**Dupuytren's nodule versus normal palmar fascia: tissue proteome of human explants**

Nodules dissected from Dupuytren's disease tissue were compared with normal palmar fascia from carpal tunnel surgery patients. Both were cultured briefly as explants and extracted with guanidine hydrochloride for label-free mass spectrometry. Dupuytren's nodules are cellular lesions rich in contractile myofibroblasts, thought to drive the disease.

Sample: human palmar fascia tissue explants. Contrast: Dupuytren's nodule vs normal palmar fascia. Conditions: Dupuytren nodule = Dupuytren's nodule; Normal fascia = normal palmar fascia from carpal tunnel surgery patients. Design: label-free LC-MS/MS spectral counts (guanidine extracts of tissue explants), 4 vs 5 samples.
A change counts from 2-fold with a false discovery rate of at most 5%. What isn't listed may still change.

Of 444 proteins tested, 3 were higher and 8 lower in “Dupuytren nodule” than in “Normal fascia”.

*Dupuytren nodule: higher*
gene,protein,fold,same_direction_in
POSTN,Periostin,32x,4/4
COL14A1,Collagen alpha-1(XIV) chain,26x,4/4
COL3A1,Collagen alpha-1(III) chain,3.2x,4/4

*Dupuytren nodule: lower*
symbol,description,fold,same_direction_in
CILP,Cartilage intermediate layer protein 1,16x,4/4
VTN,Vitronectin,13x,4/4
CLU,Clusterin,9.2x,4/4
VCAN,Versican core protein,6.9x,4/4
AMBP,Protein AMBP,5.4x,4/4

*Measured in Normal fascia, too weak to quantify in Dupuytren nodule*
gene_name,description,replicates_detected
MYOC,Myocilin,5/5
H2BC12,Histone H2B type 1-K,5/5
PRG4,Proteoglycan 4,5/5

Periostin, collagen XIV and collagen III rise in nodules, while CILP, vitronectin, clusterin, versican, myocilin and lubricin (PRG4) are lower. Because nodules are far more cellular than normal fascia, part of the difference reflects a higher share of cells relative to matrix. The controls also come from a different surgical site.